CE 20:0

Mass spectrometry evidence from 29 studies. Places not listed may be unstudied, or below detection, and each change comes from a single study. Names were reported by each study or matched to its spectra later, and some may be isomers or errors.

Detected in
- blood plasma (Homo sapiens); 6 studies
- liver (Mus musculus); 4 studies
- ear skin (Mus musculus); 2 studies
- blood plasma (Mus musculus); 2 studies
- prostate (Homo sapiens); 1 study
- blood serum (Homo sapiens); 1 study
- umbilical cord blood plasma (Homo sapiens); 1 study
- MCF-7 cells (Homo sapiens); 1 study
- T-47D cells (Homo sapiens); 1 study
- feces (Homo sapiens); 1 study
- A549 cells (Homo sapiens); 1 study
- MIA PaCa-2 cells (Homo sapiens); 1 study
- Hep3B cells (Homo sapiens); 1 study
- adrenal gland (Mus musculus); 1 study
- feces (Mus musculus); 1 study
- testis (Mus musculus); 1 study
- bone marrow-derived macrophages (Mus musculus); 1 study
- liver tumor (Mus musculus); 1 study
- heart ventricle (Mus musculus); 1 study
- white adipose tissue (Myotis lucifugus); 1 study

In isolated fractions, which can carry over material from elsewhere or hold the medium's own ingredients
- corpus luteum, lipid droplets (Bos taurus); 1 study
- SH-SY5Y cells, endolysosomes (Homo sapiens); 1 study
- frontal cortex, extracellular vesicles (Homo sapiens); 1 study
- kidney cortex, mitochondria (Rattus norvegicus); 1 study

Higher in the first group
- bone marrow-derived macrophages from male C57BL/6J mice; acetylated LDL preload vs untreated: 220-fold (n=4)
- bone marrow-derived macrophages from male C57BL/6J mice; TLR3 ligand (48 h) vs untreated: 22-fold (n=4)
- bone marrow-derived macrophages from male C57BL/6J mice; TLR4 ligand (48 h) vs untreated: 22-fold (n=4)
- bone marrow-derived macrophages from male C57BL/6J mice; TLR3 ligand (48 h) vs no ligand, both preloaded with acetylated LDL: 1.8-fold (n=4)
- bone marrow-derived macrophages differentiated in culture from C57BL/6J mice; TLR3 ligand (24 h) vs untreated: 8.3-fold (n=4)
- bone marrow-derived macrophages differentiated in culture from C57BL/6J mice; TLR4 ligand (24 h) vs untreated: 4.7-fold (n=4)
- bone marrow-derived macrophages differentiated in culture from C57BL/6J mice; TLR7 ligand (24 h) vs untreated: 2.4-fold (n=4)
- bone marrow-derived macrophages differentiated in culture from C57BL/6J mice; TLR9 ligand (24 h) vs untreated: 2.4-fold (n=4); this study has 4 more such comparisons
- bone marrow-derived macrophages from C57BL/6J mice; TLR3 ligand (48 h) vs untreated: 31-fold (n=4)
- bone marrow-derived macrophages from C57BL/6J mice; TLR4 ligand (48 h) vs untreated: 7.8-fold (n=4)
- bone marrow-derived macrophages from C57BL/6J mice; TLR7 ligand (48 h) vs untreated: 4.1-fold (n=4)
- bone marrow-derived macrophages from C57BL/6J mice; TLR9 ligand (48 h) vs untreated: 1.9-fold (n=4)
- bone marrow-derived macrophages from C57BL/6J mice; TLR4 ligand (48 h) vs untreated, in MyD88 knockout: 3-fold (n=4)
- bone marrow-derived macrophages from C57BL/6J mice, wild-type; interferon-beta vs untreated: 1.7-fold (n=4)
- bone marrow-derived macrophages from C57BL/6J mice, wild-type; interferon-gamma vs untreated: 2.4-fold (n=4)
- bone marrow-derived macrophages from C57BL/6J mice, wild-type; TLR3 ligand vs untreated: 13-fold (n=4)
- bone marrow-derived macrophages from C57BL/6J mice, wild-type; TLR4 ligand vs untreated: 3.9-fold (n=4); this study has 2 more such comparisons
- liver of adult male C57BL/6JRcc mice; high-fat diet vs control diet after lactation, control diet from mother and during lactation: 3.8-fold (n=3)
- thioglycollate-elicited peritoneal macrophages of male mice; high cholesterol/high fat diet vs normal diet, both wild type: 8-fold (n=9)
- thioglycollate-elicited peritoneal macrophages of male mice; high cholesterol/high fat diet vs normal diet, both Ldlr knockout: 2.1-fold (n=9)
- thioglycollate-elicited peritoneal macrophages of male mice; Ldlr knockout vs wild type, both on normal diet: 3.1-fold (n=9)
- prostate tissue from prostate cancer patients; prostate cancer vs adjacent benign tissue: 2.5-fold (n=48)
- human T-47D breast cancer cells; palbociclib (200 nM, 7 days) vs DMSO: 2-fold (n=4)
- human T-47D breast cancer cells; giredestrant plus palbociclib (7 days) vs DMSO: 2.1-fold (n=4)

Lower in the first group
- blood plasma of adult male FVB/NJ mice; streptozotocin-induced diabetes (16 weeks) vs non-diabetic vehicle: 2-fold (n=6)
- serum of adults from Mexico; NAFLD vs healthy control: 1.6-fold (n=99)
- bone marrow-derived macrophages from C57BL/6J mice; TLR2 ligand (48 h) vs untreated: quantified only in WT untreated (n=4)
- bone marrow-derived macrophages from C57BL/6J mice, IFNAR knockout; TLR4 ligand vs untreated, in IFNAR knockout cells: quantified only in untreated (n=4)
- ear skin of mice at 10 weeks of age; Spade vs wild type at 10 weeks: 8.2-fold (n=3)
- human Hep3B cells expressing wild-type PNPLA3; oleic acid (24 h) vs basal medium, in wild-type PNPLA3 cells: 2-fold (n=12)
- human T-47D breast cancer cells; giredestrant (1 nM, 7 days) vs DMSO: 2-fold (n=4)